MCCC2 Uncharacterized protein in Gallus gallus

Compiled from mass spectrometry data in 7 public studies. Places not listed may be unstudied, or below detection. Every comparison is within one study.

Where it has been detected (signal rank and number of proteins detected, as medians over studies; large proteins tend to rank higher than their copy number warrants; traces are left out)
liver: #610 of 3300 (2 studies, 480 to 730)
brain: #2200 of 6300 (1 study)
chondrogenic micromass culture: #3200 of 5900 (1 study)
DT40 cells: #3300 of 6100 (1 study)
midbrain: #3400 of 5800 (1 study)

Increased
chondrogenic micromass cultures from chicken embryonic limb bud chondroprogenitor cells | day 6 vs day 1 of chondrogenic culture | 1.6x (n=3)

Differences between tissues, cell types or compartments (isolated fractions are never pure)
Gallus gallus embryo cells | migrasomes (trypsin) vs cell body | 1.8x higher (n=2)